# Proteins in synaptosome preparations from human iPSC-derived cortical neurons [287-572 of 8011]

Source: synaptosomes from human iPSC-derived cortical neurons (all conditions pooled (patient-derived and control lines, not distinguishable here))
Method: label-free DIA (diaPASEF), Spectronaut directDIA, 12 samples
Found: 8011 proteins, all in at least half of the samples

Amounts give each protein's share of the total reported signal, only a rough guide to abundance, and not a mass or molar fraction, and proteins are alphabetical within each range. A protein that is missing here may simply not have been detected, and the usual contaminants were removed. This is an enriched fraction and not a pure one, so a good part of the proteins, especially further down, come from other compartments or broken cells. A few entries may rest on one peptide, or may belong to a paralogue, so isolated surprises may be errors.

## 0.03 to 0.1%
AARS1 – Alanine--tRNA ligase, cytoplasmic; annotated in: cytoplasm and nucleus
ACADVL – Very long-chain specific acyl-CoA dehydrogenase, mitochondrial; annotated in: mitochondrion
ACTR1B – Beta-centractin; annotated in: cytoplasm and cytoskeleton
ACTR3 – Actin-related protein 3; annotated in: cytoplasm and cytoskeleton
ACYP1 – Acylphosphatase-1
ADAMTS9 – A disintegrin and metalloproteinase with thrombospondin motifs 9; annotated in: secreted and extracellular space
ADCY5 – Adenylate cyclase type 5; annotated in: cell membrane and cell projection
ADD1 – Alpha-adducin; annotated in: cytoplasm and cytoskeleton
ADD2 – Beta-adducin; annotated in: cytoplasm and cytoskeleton
ADGRG1 – Adhesion G-protein coupled receptor G1; annotated in: cell membrane and secreted
ADH5 – Alcohol dehydrogenase class-3; annotated in: cytoplasm
ADRM1 – Proteasomal ubiquitin receptor ADRM1; annotated in: cytoplasm and nucleus
AFDN – Afadin; annotated in: cell junction and adherens junction
AK2 – Adenylate kinase 2, mitochondrial; annotated in: mitochondrion
AKR1B1 – Aldo-keto reductase family 1 member B1; annotated in: cytoplasm
AKR1C1 – Aldo-keto reductase family 1 member C1; annotated in: cytoplasm and cytosol
ALDH4A1 – Delta-1-pyrroline-5-carboxylate dehydrogenase, mitochondrial; annotated in: mitochondrion
ALDH9A1 – 4-trimethylaminobutyraldehyde dehydrogenase; annotated in: cytoplasm and cytosol
ANK2 – Ankyrin-2; annotated in: cytoplasm and cytoskeleton
ANP32A – Acidic leucine-rich nuclear phosphoprotein 32 family member A; annotated in: nucleus and cytoplasm
API5 – Apoptosis inhibitor 5; annotated in: nucleus and cytoplasm
ARF1 – ADP-ribosylation factor 1; annotated in: Golgi and synapse
ARHGAP21 – Rho GTPase-activating protein 21; annotated in: Golgi and cell junction
ARHGEF7 – Rho guanine nucleotide exchange factor 7; annotated in: cell junction and focal adhesion
ARL3 – ADP-ribosylation factor-like protein 3; annotated in: Golgi and cytoplasm
ARL6IP5 – PRA1 family protein 3; annotated in: endoplasmic reticulum and cell membrane
ARPC3 – Actin-related protein 2/3 complex subunit 3; annotated in: cytoplasm and cytoskeleton
ARPC4 – Actin-related protein 2/3 complex subunit 4; annotated in: cytoplasm and cytoskeleton
ATP1A1 – Sodium/potassium-transporting ATPase subunit alpha-1; annotated in: cell membrane and basolateral cell membrane
ATP1B1 – Sodium/potassium-transporting ATPase subunit beta-1; annotated in: cell membrane and apical cell membrane
ATP2B1 – Plasma membrane calcium-transporting ATPase 1; annotated in: cell membrane and basolateral cell membrane
ATP5IF1 – ATPase inhibitor, mitochondrial; annotated in: mitochondrion
ATP5MG – ATP synthase F(0) complex subunit g, mitochondrial; annotated in: mitochondrion
ATP5MK – ATP synthase F(0) complex subunit k, mitochondrial; annotated in: mitochondrion
ATP5PB – ATP synthase peripheral stalk subunit b, mitochondrial; annotated in: mitochondrion
ATP5PO – ATP synthase peripheral stalk subunit OSCP, mitochondrial; annotated in: mitochondrion
ATXN10 – Ataxin-10; annotated in: cytoplasm and perinuclear region
BASP1 – Brain acid soluble protein 1; annotated in: cell membrane and cell projection
BLTP3A – Bridge-like lipid transfer protein family member 3A; annotated in: late endosome
BLVRA – Biliverdin reductase A; annotated in: cytoplasm and cytosol
BUB3 – Mitotic checkpoint protein BUB3; annotated in: nucleus and chromosome
C1QBP – Complement component 1 Q subcomponent-binding protein, mitochondrial; annotated in: mitochondrion and nucleus
CAMKV – CaM kinase-like vesicle-associated protein; annotated in: cell membrane and cytoplasmic vesicle membrane
CAND1 – Cullin-associated NEDD8-dissociated protein 1; annotated in: cytoplasm and nucleus
CANX – Calnexin; annotated in: endoplasmic reticulum and mitochondrion
CAP1 – Adenylyl cyclase-associated protein 1; annotated in: cell membrane
CAPZA1 – F-actin-capping protein subunit alpha-1; annotated in: cytoplasm and cytoskeleton
CAPZA2 – F-actin-capping protein subunit alpha-2
CCT6B – T-complex protein 1 subunit zeta-2; annotated in: cytoplasm
CCT8 – T-complex protein 1 subunit theta; annotated in: cytoplasm and cytoskeleton
CDC42EP4 – Cdc42 effector protein 4; annotated in: endomembrane system and cytoplasm
CHCHD2 – Coiled-coil-helix-coiled-coil-helix domain-containing protein 2; annotated in: nucleus and mitochondrion
CIRBP – Cold-inducible RNA-binding protein; annotated in: nucleus and nucleoplasm
CLASP2 – CLIP-associating protein 2; annotated in: cytoplasm and cytoskeleton
CLIP2 – CAP-Gly domain-containing linker protein 2; annotated in: cytoplasm and cytoskeleton
CMPK1 – UMP-CMP kinase; annotated in: nucleus and cytoplasm
CNDP2 – Cytosolic non-specific dipeptidase; annotated in: cytoplasm
COPB2 – Coatomer subunit beta'; annotated in: cytoplasm and cytosol
CORO1C – Coronin-1C; annotated in: cell membrane and cell projection
CORO7 – Coronin-7; annotated in: Golgi and cytoplasmic vesicle
CRACD – Capping protein-inhibiting regulator of actin dynamics; annotated in: cytoplasm and cytosol
CS – Citrate synthase, mitochondrial; annotated in: mitochondrion
CTNND2 – Catenin delta-2; annotated in: nucleus and cell junction
CUL3 – Cullin-3; annotated in: nucleus and Golgi
CYB5R3 – NADH-cytochrome b5 reductase 3; annotated in: endoplasmic reticulum and mitochondrion
DBNL – Drebrin-like protein; annotated in: cytoplasm and cytoskeleton
DCTN1 – Dynactin subunit 1; annotated in: cytoplasm and cytoskeleton
DCTN2 – Dynactin subunit 2; annotated in: cytoplasm and cytoskeleton
DCXR – L-xylulose reductase; annotated in: membrane
DDX6 – Probable ATP-dependent RNA helicase DDX6; annotated in: cytoplasm and p-body
DECR1 – 2,4-dienoyl-CoA reductase [(3E)-enoyl-CoA-producing], mitochondrial; annotated in: mitochondrion
DHX9 – ATP-dependent RNA helicase A; annotated in: nucleus and nucleoplasm
DLD – Dihydrolipoyl dehydrogenase, mitochondrial; annotated in: mitochondrion and nucleus
DLST – Dihydrolipoyllysine-residue succinyltransferase component of 2-oxoglutarate dehydrogenase complex, mitochondrial; annotated in: mitochondrion and nucleus
DMTN – Dematin; annotated in: cytoplasm and cytosol
DNAJB1 – DnaJ homolog subfamily B member 1; annotated in: cytoplasm and nucleus
DYNC1LI1 – Cytoplasmic dynein 1 light intermediate chain 1; annotated in: cytoplasm and chromosome
DYNLL1 – Dynein light chain 1, cytoplasmic; annotated in: cytoplasm and cytoskeleton
ECI1 – Enoyl-CoA delta isomerase 1, mitochondrial; annotated in: mitochondrion
EEF1A2 – Elongation factor 1-alpha 2; annotated in: endoplasmic reticulum
EFNB1 – Ephrin-B1; annotated in: cell membrane and membrane raft
EIF3A – Eukaryotic translation initiation factor 3 subunit A; annotated in: cytoplasm
EIF3C – Eukaryotic translation initiation factor 3 subunit C; annotated in: cytoplasm
EIF4A1 – Eukaryotic initiation factor 4A-I; annotated in: cytoplasm and perinuclear region
EIF4E – Eukaryotic translation initiation factor 4E; annotated in: cytoplasm and p-body
EIF4G2 – Eukaryotic translation initiation factor 4 gamma 2
ELAVL4 – ELAV-like protein 4; annotated in: cytoplasm and perikaryon
ENO1 – Alpha-enolase; annotated in: cytoplasm and cell membrane
EPS15L1 – Epidermal growth factor receptor substrate 15-like 1; annotated in: cell membrane and nucleus
ERC1 – ELKS/Rab6-interacting/CAST family member 1; annotated in: cytoplasm and cytoskeleton
ERO1A – ERO1-like protein alpha; annotated in: endoplasmic reticulum and Golgi
ETFB – Electron transfer flavoprotein subunit beta; annotated in: mitochondrion
EVL – Ena/VASP-like protein; annotated in: cytoplasm and cytoskeleton
FH – Fumarate hydratase, mitochondrial; annotated in: mitochondrion and cytoplasm
FKBP3 – Peptidyl-prolyl cis-trans isomerase FKBP3; annotated in: nucleus
FLOT1 – Flotillin-1; annotated in: cell membrane and endosome
GAP43 – Neuromodulin; annotated in: cell membrane and cell projection
GDAP1 – Ganglioside-induced differentiation-associated protein 1; annotated in: mitochondrion and cytoplasm
GDAP1L1 – Ganglioside-induced differentiation-associated protein 1-like 1
GET3 – ATPase GET3; annotated in: cytoplasm and endoplasmic reticulum
GIT1 – ARF GTPase-activating protein GIT1; annotated in: cytoplasm and synapse
GLUD1 – Glutamate dehydrogenase 1, mitochondrial; annotated in: mitochondrion and endoplasmic reticulum
GNG2 – Guanine nucleotide-binding protein G(I)/G(S)/G(O) subunit gamma-2; annotated in: cell membrane
GPI – Glucose-6-phosphate isomerase; annotated in: cytoplasm and secreted
GPM6A – Neuronal membrane glycoprotein M6-a; annotated in: cell membrane and cell projection
GPRIN1 – G protein-regulated inducer of neurite outgrowth 1; annotated in: cell membrane and cell projection
GSTO1 – Glutathione S-transferase omega-1; annotated in: cytoplasm and cytosol
GTF2I – General transcription factor II-I; annotated in: cytoplasm and nucleus
H1-10 – Histone H1.10; annotated in: nucleus and chromosome
H1-5 – Histone H1.5; annotated in: nucleus and chromosome
HACD3 – Very-long-chain (3R)-3-hydroxyacyl-CoA dehydratase 3; annotated in: endoplasmic reticulum
HADH – Hydroxyacyl-coenzyme A dehydrogenase, mitochondrial; annotated in: mitochondrion
HADHB – Trifunctional enzyme subunit beta, mitochondrial; annotated in: mitochondrion and endoplasmic reticulum
HGS – Hepatocyte growth factor-regulated tyrosine kinase substrate; annotated in: cytoplasm and early endosome membrane
HK1 – Hexokinase-1; annotated in: mitochondrion and cytoplasm
HMGB3 – High mobility group protein B3; annotated in: nucleus and chromosome
HMGCS1 – Hydroxymethylglutaryl-CoA synthase, cytoplasmic; annotated in: cytoplasm
HNRNPU – Heterogeneous nuclear ribonucleoprotein U; annotated in: nucleus and chromosome
HSD17B4 – Peroxisomal multifunctional enzyme type 2; annotated in: peroxisome
HSDL1 – Inactive hydroxysteroid dehydrogenase-like protein 1; annotated in: mitochondrion
HSP90AA4P – Putative heat shock protein HSP 90-alpha A4; annotated in: cytoplasm
HSPH1 – Heat shock protein 105 kDa; annotated in: cytoplasm
HYOU1 – Hypoxia up-regulated protein 1; annotated in: endoplasmic reticulum
IMPDH2 – Inosine-5'-monophosphate dehydrogenase 2; annotated in: cytoplasm and nucleus
JPT2 – Jupiter microtubule associated homolog 2; annotated in: cytoplasm and nucleus
KANK2 – KN motif and ankyrin repeat domain-containing protein 2; annotated in: cytoplasm and mitochondrion
KBTBD11 – Kelch repeat and BTB domain-containing protein 11
KHSRP – Far upstream element-binding protein 2; annotated in: nucleus and cytoplasm
KIF2A – Kinesin-like protein KIF2A; annotated in: cytoplasm and cytoskeleton
KLC1 – Kinesin light chain 1; annotated in: cell projection and growth cone
KPNA3 – Importin subunit alpha-4; annotated in: cytoplasm and nucleus
LANCL2 – LanC-like protein 2; annotated in: nucleus and cytoplasm
LASP1 – LIM and SH3 domain protein 1; annotated in: cytoplasm and cell cortex
LMNA – Prelamin-A/C; annotated in: nucleus and nucleoplasm
LMNB1 – Lamin-B1; annotated in: nucleus
LRPAP1 – Alpha-2-macroglobulin receptor-associated protein; annotated in: rough endoplasmic reticulum lumen and endoplasmic reticulum
LRPPRC – Leucine-rich PPR motif-containing protein, mitochondrial; annotated in: mitochondrion and nucleus
LUC7L2 – Putative RNA-binding protein Luc7-like 2; annotated in: nucleus and nucleoplasm
MACF1 – Microtubule-actin cross-linking factor 1, isoforms 1/2/3/4/5; annotated in: cytoplasm and cytoskeleton
MAP1A – Microtubule-associated protein 1A; annotated in: cytoplasm and cytoskeleton
MAP6 – Microtubule-associated protein 6; annotated in: cytoplasm and cytoskeleton
MAPRE2 – Microtubule-associated protein RP/EB family member 2; annotated in: cytoplasm and cytoskeleton
MAPRE3 – Microtubule-associated protein RP/EB family member 3; annotated in: cytoplasm and cytoskeleton
MARCKSL1 – MARCKS-related protein; annotated in: cytoplasm and cytoskeleton
MCUB – Calcium uniporter regulatory subunit MCUb, mitochondrial; annotated in: mitochondrion
MESD – LRP chaperone MESD; annotated in: endoplasmic reticulum
MPDU1 – Mannose-P-dolichol utilization defect 1 protein; annotated in: membrane
MRPS18A – Large ribosomal subunit protein mL66; annotated in: mitochondrion
MSMO1 – Methylsterol monooxygenase 1; annotated in: endoplasmic reticulum
MT-ATP8 – ATP synthase F(0) complex subunit 8; annotated in: mitochondrion
MYH10 – Myosin-10; annotated in: cell projection and lamellipodium
NAA10 – N-alpha-acetyltransferase 10; annotated in: cytoplasm and nucleus
NAP1L4 – Nucleosome assembly protein 1-like 4; annotated in: nucleus and cytoplasm
NCAM1 – Neural cell adhesion molecule 1; annotated in: cell membrane and secreted
NCKAP1 – Nck-associated protein 1; annotated in: cell membrane and cell projection
NCL – Nucleolin; annotated in: nucleus and nucleolus
NDUFA13 – NADH dehydrogenase [ubiquinone] 1 alpha subcomplex subunit 13; annotated in: mitochondrion and nucleus
NDUFA6 – NADH dehydrogenase [ubiquinone] 1 alpha subcomplex subunit 6; annotated in: mitochondrion
NDUFA9 – NADH dehydrogenase [ubiquinone] 1 alpha subcomplex subunit 9, mitochondrial; annotated in: mitochondrion
NDUFB10 – NADH dehydrogenase [ubiquinone] 1 beta subcomplex subunit 10; annotated in: mitochondrion
NDUFS5 – NADH dehydrogenase [ubiquinone] iron-sulfur protein 5; annotated in: mitochondrion
NIPSNAP2 – Protein NipSnap homolog 2; annotated in: mitochondrion
NIPSNAP3A – Protein NipSnap homolog 3A; annotated in: cytoplasm and cytosol
NLGN4X – Neuroligin-4, X-linked; annotated in: cell membrane and postsynaptic density membrane
NME4 – Nucleoside diphosphate kinase, mitochondrial; annotated in: mitochondrion
NNT – NAD(P) transhydrogenase, mitochondrial; annotated in: mitochondrion
NONO – Non-POU domain-containing octamer-binding protein; annotated in: nucleus and nucleolus
NPEPPS – Puromycin-sensitive aminopeptidase; annotated in: cytoplasm and cytosol
NSF – Vesicle-fusing ATPase; annotated in: cytoplasm
NSFL1C – NSFL1 cofactor p47; annotated in: nucleus and Golgi
NUDC – Nuclear migration protein nudC; annotated in: cytoplasm and cytoskeleton
NUDT21 – Cleavage and polyadenylation specificity factor subunit 5; annotated in: nucleus and cytoplasm
OAT – Ornithine aminotransferase, mitochondrial; annotated in: mitochondrion
OXSR1 – Serine/threonine-protein kinase OSR1; annotated in: cytoplasm
P4HB – Protein disulfide-isomerase; annotated in: endoplasmic reticulum and melanosome
PABPC1 – Polyadenylate-binding protein 1; annotated in: cytoplasm and stress granule
PABPC1L – Polyadenylate-binding protein 1-like; annotated in: cytoplasm
PACS1 – Phosphofurin acidic cluster sorting protein 1; annotated in: Golgi
PAK3 – Serine/threonine-protein kinase PAK 3; annotated in: cytoplasm
PDHB – Pyruvate dehydrogenase E1 component subunit beta, mitochondrial; annotated in: mitochondrion
PDXP – Chronophin; annotated in: cytoplasm and cytosol
PFKL – ATP-dependent 6-phosphofructokinase, liver type; annotated in: cytoplasm
PHB2 – Prohibitin-2; annotated in: mitochondrion and cytoplasm
PHYHIP – Phytanoyl-CoA hydroxylase-interacting protein
PIN1 – Peptidyl-prolyl cis-trans isomerase NIMA-interacting 1; annotated in: nucleus and cytoplasm
PPA1 – Inorganic pyrophosphatase; annotated in: cytoplasm
PPP5C – Serine/threonine-protein phosphatase 5; annotated in: nucleus and cytoplasm
PRCP – Lysosomal Pro-X carboxypeptidase; annotated in: lysosome
PREX1 – Phosphatidylinositol 3,4,5-trisphosphate-dependent Rac exchanger 1 protein; annotated in: cytoplasm and cytosol
PRKAR2B – cAMP-dependent protein kinase type II-beta regulatory subunit; annotated in: cytoplasm and cell membrane
PRKDC – DNA-dependent protein kinase catalytic subunit; annotated in: nucleus and nucleolus
PRR36 – Proline-rich protein 36
PSMA2 – Proteasome subunit alpha type-2; annotated in: cytoplasm and nucleus
PSMA4 – Proteasome subunit alpha type-4; annotated in: cytoplasm and nucleus
PSMA7 – Proteasome subunit alpha type-7; annotated in: cytoplasm and nucleus
PSMB1 – Proteasome subunit beta type-1; annotated in: cytoplasm and nucleus
PSMC1 – 26S proteasome regulatory subunit 4; annotated in: cytoplasm and nucleus
PSMD2 – 26S proteasome non-ATPase regulatory subunit 2
PSMD3 – 26S proteasome non-ATPase regulatory subunit 3
PSPC1 – Paraspeckle component 1; annotated in: nucleus and nucleolus
PTMS – Parathymosin
PTPA – Serine/threonine-protein phosphatase 2A activator; annotated in: cytoplasm and nucleus
RAB11A – Ras-related protein Rab-11A; annotated in: cell membrane and endosome membrane
RAB1B – Ras-related protein Rab-1B; annotated in: cytoplasm and membrane
RAB5A – Ras-related protein Rab-5A; annotated in: cell membrane and early endosome membrane
RAB5C – Ras-related protein Rab-5C; annotated in: cell membrane and early endosome membrane
RAP1B – Ras-related protein Rap-1b; annotated in: cell membrane and cytoplasm
RBSN – Rabenosyn-5; annotated in: cell membrane and early endosome membrane
RCN2 – Reticulocalbin-2; annotated in: endoplasmic reticulum
REEP1 – Receptor expression-enhancing protein 1; annotated in: membrane and mitochondrion
RHOA – Transforming protein RhoA; annotated in: cell membrane and cytoplasm
RHOT1 – Mitochondrial Rho GTPase 1; annotated in: mitochondrion
RNH1 – Ribonuclease inhibitor; annotated in: cytoplasm and nucleus
ROR1 – Inactive tyrosine-protein kinase transmembrane receptor ROR1; annotated in: membrane and cell projection
RPGRIP1 – X-linked retinitis pigmentosa GTPase regulator-interacting protein 1; annotated in: cell projection and cilium
RPL13A – Large ribosomal subunit protein uL13; annotated in: cytoplasm
RPL14 – Large ribosomal subunit protein eL14; annotated in: cytoplasm
RPL15 – Large ribosomal subunit protein eL15; annotated in: cytoplasm
RPL18A – Large ribosomal subunit protein eL20; annotated in: cytoplasm
RPL19 – Large ribosomal subunit protein eL19; annotated in: cytoplasm
RPL23A – Large ribosomal subunit protein uL23; annotated in: cytoplasm and nucleus
RPL35 – Large ribosomal subunit protein uL29; annotated in: cytoplasm
RPL39/RPL39P5 – Large ribosomal subunit protein eL39; annotated in: cytoplasm
RPL4 – Large ribosomal subunit protein uL4; annotated in: cytoplasm
RPL7 – Large ribosomal subunit protein uL30; annotated in: cytoplasm
RPL8 – Large ribosomal subunit protein uL2; annotated in: cytoplasm
RPLP0 – Large ribosomal subunit protein uL10; annotated in: nucleus and cytoplasm
RPS13 – Small ribosomal subunit protein uS15; annotated in: cytoplasm and nucleus
RPS15A – Small ribosomal subunit protein uS8; annotated in: cytoplasm and nucleus
RPS19 – Small ribosomal subunit protein eS19; annotated in: cytoplasm and nucleus
RPS4X – Small ribosomal subunit protein eS4, X isoform; annotated in: cytoplasm and nucleus
RPS5 – Small ribosomal subunit protein uS7; annotated in: cytoplasm and nucleus
RPS7 – Small ribosomal subunit protein eS7; annotated in: cytoplasm and cytoskeleton
RTN3 – Reticulon-3; annotated in: endoplasmic reticulum and Golgi
RUVBL1 – RuvB-like 1; annotated in: nucleus and nucleoplasm
RUVBL2 – RuvB-like 2; annotated in: nucleus and nucleoplasm
SAMM50 – Sorting and assembly machinery component 50 homolog; annotated in: mitochondrion and cytoplasm
SDHA – Succinate dehydrogenase [ubiquinone] flavoprotein subunit, mitochondrial; annotated in: mitochondrion
SDHB – Succinate dehydrogenase [ubiquinone] iron-sulfur subunit, mitochondrial; annotated in: mitochondrion
SEC24C – Protein transport protein Sec24C; annotated in: cytoplasmic vesicle and copii-coated vesicle membrane
SF3B2 – Splicing factor 3B subunit 2; annotated in: nucleus
SFXN3 – Sideroflexin-3; annotated in: mitochondrion
SH3BGRL – Adapter SH3BGRL; annotated in: cytoplasm and cytosol
SNAP91 – Clathrin coat assembly protein AP180; annotated in: cell membrane and membrane
SNCB – Beta-synuclein; annotated in: cytoplasm
SND1 – Staphylococcal nuclease domain-containing protein 1; annotated in: cytoplasm and nucleus
SNRNP70 – U1 small nuclear ribonucleoprotein 70 kDa; annotated in: nucleus and nucleoplasm
SNX3 – Sorting nexin-3; annotated in: early endosome and cytoplasmic vesicle
SPTBN1 – Spectrin beta chain, non-erythrocytic 1; annotated in: cytoplasm and cytoskeleton
SRSF11 – Serine/arginine-rich splicing factor 11; annotated in: nucleus
SRSF7 – Serine/arginine-rich splicing factor 7; annotated in: nucleus and cytoplasm
SSB – Lupus La protein; annotated in: nucleus
STIP1 – Stress-induced-phosphoprotein 1; annotated in: cytoplasm and nucleus
STX12 – Syntaxin-12; annotated in: endosome membrane and Golgi
STX7 – Syntaxin-7; annotated in: early endosome membrane
SUCLA2 – Succinate--CoA ligase [ADP-forming] subunit beta, mitochondrial; annotated in: mitochondrion
SV2A – Synaptic vesicle glycoprotein 2A; annotated in: presynapse and cytoplasmic vesicle
SYN1 – Synapsin-1; annotated in: synapse and Golgi
SYNCRIP – Heterogeneous nuclear ribonucleoprotein Q; annotated in: cytoplasm and microsome
SYNGR3 – Synaptogyrin-3; annotated in: cytoplasmic vesicle and secretory vesicle
SYT1 – Synaptotagmin-1; annotated in: cytoplasmic vesicle and secretory vesicle membrane
TAGLN3 – Transgelin-3
TCP1 – T-complex protein 1 subunit alpha; annotated in: cytoplasm and cytosol
TDRD9 – ATP-dependent RNA helicase TDRD9; annotated in: cytoplasm and nucleus
TMED9 – Transmembrane emp24 domain-containing protein 9; annotated in: endoplasmic reticulum and Golgi
TMOD2 – Tropomodulin-2; annotated in: cytoplasm and cytoskeleton
TNC – Tenascin; annotated in: secreted and extracellular space
TOMM40 – Mitochondrial import receptor subunit TOM40 homolog; annotated in: mitochondrion
TPP1 – Tripeptidyl-peptidase 1; annotated in: lysosome and melanosome
TRA2B – Transformer-2 protein homolog beta; annotated in: nucleus
TUBB4A – Tubulin beta-4A chain; annotated in: cytoplasm and cytoskeleton
TUBB8B – Tubulin beta 8B; annotated in: cytoplasm and cytoskeleton
TXNDC17 – Thioredoxin domain-containing protein 17; annotated in: cytoplasm
U2AF1 – Splicing factor U2AF 35 kDa subunit; annotated in: nucleus
UBAP2L – Ubiquitin-associated protein 2-like; annotated in: nucleus and chromosome
UBE2I – SUMO-conjugating enzyme UBC9; annotated in: nucleus and cytoplasm
UBE2V2 – Ubiquitin-conjugating enzyme E2 variant 2
UQCRC1 – Cytochrome b-c1 complex subunit 1, mitochondrial; annotated in: mitochondrion
UQCRFS1 – Cytochrome b-c1 complex subunit Rieske, mitochondrial; annotated in: mitochondrion
VARS1 – Valine--tRNA ligase
VAT1 – Synaptic vesicle membrane protein VAT-1 homolog; annotated in: cytoplasm and mitochondrion
VPS35 – Vacuolar protein sorting-associated protein 35; annotated in: cytoplasm and membrane
XRCC5 – X-ray repair cross-complementing protein 5; annotated in: nucleus and nucleolus
XRCC6 – X-ray repair cross-complementing protein 6; annotated in: nucleus and chromosome
YES1 – Tyrosine-protein kinase Yes; annotated in: cell membrane and cytoplasm
YWHAE – 14-3-3 protein epsilon; annotated in: nucleus and cytoplasm